**Proteins co-immunoprecipitated with endogenous TBL1XR1 from mouse MIN6 β-cells**

TBL1XR1 is a WD40-repeat transcriptional co-factor and a homolog of TBL1X. Both belong to the NCoR/SMRT corepressor complex, which recruits histone deacetylase 3 to repress genes. Endogenous TBL1XR1 was pulled down from MIN6 mouse insulinoma cells, a β-cell model. Anti-FLAG pull-downs from the same untagged cells served as the background control.

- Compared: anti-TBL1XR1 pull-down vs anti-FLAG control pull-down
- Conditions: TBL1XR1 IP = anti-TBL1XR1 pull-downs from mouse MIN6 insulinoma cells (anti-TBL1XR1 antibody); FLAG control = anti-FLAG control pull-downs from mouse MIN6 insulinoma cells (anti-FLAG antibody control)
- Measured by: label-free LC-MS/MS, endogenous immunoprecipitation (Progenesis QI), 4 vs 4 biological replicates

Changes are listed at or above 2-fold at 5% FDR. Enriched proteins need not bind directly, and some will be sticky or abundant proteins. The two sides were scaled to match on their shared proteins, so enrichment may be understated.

Of 946 proteins tested, 27 were enriched.

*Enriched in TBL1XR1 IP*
- Dbt – Lipoamide acyltransferase component of branched-chain alpha-keto acid dehydrogenase complex, mitochondrial: 57×, 4/4 agree, q=0.0003
- Tubgcp2 – Gamma-tubulin complex component 2: 41×, 4/4 agree, q=0.0001
- Tubgcp6 – Gamma-tubulin complex component 6: 27×, 4/4 agree, q=0.0003
- Tubg1 – Tubulin gamma-1 chain: 27×, 4/4 agree, q=9e-06
- Eif4e – Eukaryotic translation initiation factor 4E: 19×, 4/4 agree, q=2e-05
- Psen2/Psen1 – Presenilin-2: 11×, 4/4 agree, q=0.0001
- Pdhx – Pyruvate dehydrogenase protein X component, mitochondrial: 11×, 4/4 agree, q=3e-05
- Amph – Amphiphysin: 10×, 4/4 agree, q=8e-05
- Tbl1xr1 – F-box-like/WD repeat-containing protein TBL1XR1: 8.8×, 4/4 agree, q=0.0003
- Pdhb – Pyruvate dehydrogenase E1 component subunit beta, mitochondrial: 7.8×, 4/4 agree, q=0.001
- Dlat – Dihydrolipoyllysine-residue acetyltransferase component of pyruvate dehydrogenase complex, mitochondrial: 7.6×, 4/4 agree, q=0.0002
- Tubgcp3 – Gamma-tubulin complex component 3: 7.5×, 4/4 agree, q=0.0004
- Hdac3 – Histone deacetylase 3: 7×, 4/4 agree, q=0.0003
- Pdha1 – Pyruvate dehydrogenase E1 component subunit alpha, somatic form, mitochondrial: 6.9×, 4/4 agree, q=0.0002
- Pax6 – Paired box protein Pax-6: 6.8×, 4/4 agree, q=0.001
- Gps2 – G protein pathway suppressor 2: 3.9×, 4/4 agree, q=0.008
- Ncor2 – Nuclear receptor corepressor 2: 3.9×, 4/4 agree, q=0.0008
- Dld – Dihydrolipoyl dehydrogenase, mitochondrial: 3.8×, 4/4 agree, q=0.0006
- Ncor1 – Nuclear receptor corepressor 1: 3.8×, 4/4 agree, q=0.003
- Meak7 – MTOR-associated protein MEAK7: 3×, 4/4 agree, q=0.03
- Dock7 – Dedicator of cytokinesis protein 7: 3×, 4/4 agree, q=0.004
- Psmb5 – Proteasome subunit beta type-5: 2.7×, 4/4 agree, q=0.03
- Lamtor4 – Ragulator complex protein LAMTOR4: 2.7×, 4/4 agree, q=0.002
- Cux1 – Homeobox protein cut-like 1: 2.5×, 4/4 agree, q=0.005
- Fbxo30 – F-box only protein 30: 2.4×, 4/4 agree, q=0.03
- Rmi1 – RecQ-mediated genome instability protein 1: 2.3×, 4/4 agree, q=0.04
- Uaca – Uveal autoantigen with coiled-coil domains and ankyrin repeats: 2.2×, 4/4 agree, q=0.0005

Besides TBL1XR1 itself, the list holds NCoR/SMRT complex members (HDAC3, NCOR1, NCOR2, GPS2) and the islet regulator PAX6. Subunits of the γ-tubulin ring complex and of the mitochondrial pyruvate dehydrogenase complex (PDHA1, PDHB, DLAT, PDHX, DLD) are also enriched. Because a nuclear co-factor is unlikely to meet these assemblies inside the cell, they may bind during lysis or through the antibody.